== Oryza sativa Os02g0105500, Calmodulin-binding protein-like ==

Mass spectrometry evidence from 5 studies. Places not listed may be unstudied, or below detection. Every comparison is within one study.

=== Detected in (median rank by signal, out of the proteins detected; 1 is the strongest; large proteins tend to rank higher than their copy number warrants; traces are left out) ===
* shoot | #760 of 4300 (1 study)
* shoot (Oryza sativa with Rhizoctonia solani) | #800 of 4300 (1 study)
* leaf | #1800 of 7500 (3 studies, 1600 to 2400)
* seed | #2700 of 6000 (1 study)

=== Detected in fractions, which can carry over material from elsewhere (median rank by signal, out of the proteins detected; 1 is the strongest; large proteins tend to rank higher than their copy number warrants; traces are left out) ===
* leaf sheath, plasma membrane | #180 of 1900 (1 study)
* etiolated seedling, plasma membrane | #190 of 1500 (1 study)
* shoot, extracellular vesicles | #680 of 3900 (1 study)
* shoot, extracellular vesicles (Oryza sativa with Rhizoctonia solani) | #810 of 3300 (1 study)